Probable antioxidant protein (PA3450) in Pseudomonas aeruginosa

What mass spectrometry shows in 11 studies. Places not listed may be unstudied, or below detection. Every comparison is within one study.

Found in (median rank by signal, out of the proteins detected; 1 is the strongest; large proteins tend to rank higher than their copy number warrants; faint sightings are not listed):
intracellular in epithelial cells (Pseudomonas aeruginosa with Homo sapiens)  #700 of 4200 (1 study)
cultured cells  #1000 of 2800 (9 studies, middle half 600 to 1400)
cultured cells (Pseudomonas aeruginosa with Pseudomonas phage phiKZ)  #1800 of 3300 (1 study)

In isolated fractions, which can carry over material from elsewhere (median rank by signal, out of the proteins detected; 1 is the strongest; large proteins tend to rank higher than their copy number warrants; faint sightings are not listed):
cultured cells, soluble fraction  #280 of 2200 (1 study)

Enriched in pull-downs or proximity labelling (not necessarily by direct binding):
heme probe IW39 vs DMSO, cells grown in minimal medium, in probe-labelled, biotin-enriched proteins from Pseudomonas aeruginosa PAO1 cells: 2.2-fold (n=4)